**ppp3ccb (Serine/threonine-protein phosphatase) in Danio rerio [A0A8M2B1V9]**

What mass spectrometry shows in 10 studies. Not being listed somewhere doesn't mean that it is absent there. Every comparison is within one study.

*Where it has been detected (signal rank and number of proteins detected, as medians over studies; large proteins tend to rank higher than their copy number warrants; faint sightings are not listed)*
* telencephalon  rank 190 of 700 (1 study)
* embryo  rank 1200 of 5700 (2 studies, 1000 to 1300)
* atrium  rank 1200 of 5300 (1 study)
* larva  rank 1300 of 6000 (1 study)
* ventricle  rank 1300 of 5000 (1 study)
* liver  rank 1800 of 5200 (1 study)
* larval trunk  rank 2000 of 5700 (1 study)
* sperm  rank 1900 of 4700 (1 study)
* PAC2 cells  rank 2700 of 6400 (1 study)
* eye  rank 1800 of 2700 (1 study)

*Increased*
* bbs1 knockout vs wild type, in whole eyes of adult zebrafish: 2.6x (n=4)